== CBX1 – Chromobox 1, Sus scrofa ==

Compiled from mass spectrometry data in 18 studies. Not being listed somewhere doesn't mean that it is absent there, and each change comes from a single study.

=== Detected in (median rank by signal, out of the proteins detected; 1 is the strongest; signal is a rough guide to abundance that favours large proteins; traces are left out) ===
• endometrium | no. 710 of 5100 (1 study)
• breast | no. 740 of 2200 (1 study)
• peripheral blood mononuclear cells | no. 940 of 2800 (1 study)
• fermented sausage (Sus scrofa with Lactococcus lactis) | no. 930 of 1900 (1 study)
• lung | no. 1500 of 4200 (2 studies, 1300 to 1700)
• pancreatic ductal organoids | no. 2200 of 8300 (1 study)
• airway leukocytes | no. 1200 of 2400 (1 study)
• liver | no. 1900 of 5600 (1 study)
• heart left ventricle | no. 1600 of 3500 (1 study)
• lung lower lobe | no. 1600 of 3200 (1 study)
• granulosa cells | no. 1800 of 4300 (1 study)
• duodenum | no. 1800 of 3500 (1 study)
• artery | no. 1400 of 2100 (1 study)
• lung upper lobe | no. 1700 of 2900 (1 study)
• pancreas | no. 2700 of 6500 (2 studies, 1400 to 4000)
• left atrium | no. 2500 of 5200 (1 study)
• right ventricle | no. 2500 of 5000 (1 study)
• right atrium | no. 2600 of 5200 (1 study)
• longissimus dorsi muscle | no. 2600 of 5100 (1 study)
• left ventricle | no. 2600 of 5000 (1 study)
• anterior pituitary cells | no. 3700 of 6400 (1 study)
• lung | no. 3200 of 4600 (1 study)

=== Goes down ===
• 6 months vs 0 months old, small-body Lijiang pigs, in longissimus dorsi muscle of small-body Lijiang pigs: 1.7× (n=3)